**RBBP5, WD_REPEATS_REGION domain-containing protein in Gallus gallus [Q5ZLX3]**

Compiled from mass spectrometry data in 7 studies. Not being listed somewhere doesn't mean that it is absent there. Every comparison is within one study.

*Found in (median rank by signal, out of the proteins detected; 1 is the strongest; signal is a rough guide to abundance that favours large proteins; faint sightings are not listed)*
bursa of Fabricius (Gallus gallus with Reticuloendotheliosis virus); #980 of 5600 (1 study)
midbrain; #1700 of 5800 (1 study)
DT40 cells; #1800 of 5100 (2 studies, 1700 to 1900)
chondrogenic micromass culture; #2400 of 5900 (1 study)
brain; #3700 of 6300 (1 study)

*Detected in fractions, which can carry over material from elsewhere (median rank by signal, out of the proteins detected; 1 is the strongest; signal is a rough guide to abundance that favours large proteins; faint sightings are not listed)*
DT40 cells, chromatin; #1500 of 5700 (1 study)

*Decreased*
chondrogenic micromass cultures from chicken embryonic limb bud chondroprogenitor cells | day 15 vs day 1 of chondrogenic culture | 1.8-fold (n=3)

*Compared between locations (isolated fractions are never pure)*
Gallus gallus embryo cells | migrasomes (collagen) vs cell body | 1.5-fold lower (n=3)